Title: HSD17B14, L-fucose dehydrogenase in Homo sapiens

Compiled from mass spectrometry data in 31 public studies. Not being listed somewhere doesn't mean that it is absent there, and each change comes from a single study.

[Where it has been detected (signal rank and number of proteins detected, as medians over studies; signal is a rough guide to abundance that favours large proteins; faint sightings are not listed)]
- Caco-2 cells [#1300 of 3900 (2 studies)]
- iPSC-derived retinal pigment epithelium [#2200 of 7600 (1 study)]
- kidney tubules [#2300 of 5000 (1 study)]
- iris [#1800 of 2800 (1 study)]
- monocyte-derived macrophages [#2600 of 5000 (2 studies, 2200 to 2900)]
- iPSC-derived microglia [#2600 of 5000 (2 studies, 890 to 4300)]
- liver [#2900 of 5400 (5 studies, 2200 to 5000)]
- hepatocytes [#2700 of 4800 (2 studies, 2000 to 3400)]
- primary hepatocytes [#2900 of 5400 (2 studies, 2800 to 3100)]
- retinal pigment epithelium [#3600 of 7100 (1 study)]
- kidney tubulointerstitium [#3600 of 6800 (1 study)]
- microglia [#3700 of 7200 (1 study)]
- kidney [#3400 of 5400 (2 studies, 2400 to 4400)]
- kidney cortex [#3800 of 6200 (1 study)]
- cerebral organoids [#3800 of 6100 (1 study)]
- iPSC-derived macrophages [#4900 of 9100 (1 study)]
- SK-MEL-28 cells [#7000 of 11000 (1 study)]
- HEK293 cells [#7500 of 11000 (1 study)]

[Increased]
- human A549 lung adenocarcinoma cells; bleomycin (60 ug/mL, 72 h) vs DMSO control: 2.1× (n=5)
- normal human dermal fibroblasts cultured in vitro; conversion into adipocyte-like cells vs non-converted fibroblasts: 22× (n=6)
- proliferative early-passage human IMR90 lung fibroblasts; DMAG-17 (3 days) vs untreated: 2.6× (n=3)
- proliferative early-passage human IMR90 lung fibroblasts; serum starvation (0.01% FBS, 1 day) vs complete medium: quantified only in Starvation (n=3)
- human Ff-I01 iPSCs differentiated into hepatocyte-like cells in 2D culture; day 13 of differentiation vs day 0 iPSCs: 2.7× (n=3)
- human Ff-I01 iPSCs differentiated into hepatocyte-like cells in 2D culture; day 21 of differentiation vs day 0 iPSCs: 29× (n=3)

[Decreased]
- formalin-fixed paraffin-embedded liver tissue from patients with hepatocellular carcinoma; lymphocyte-rich hepatocellular carcinoma vs adjacent normal tissue: 2.8× (n=13)
- human induced pluripotent stem cell-derived retinal pigment epithelium monolayers; 48 h after enzymatic dissociation vs undissociated monolayer: 1.3× (n=3)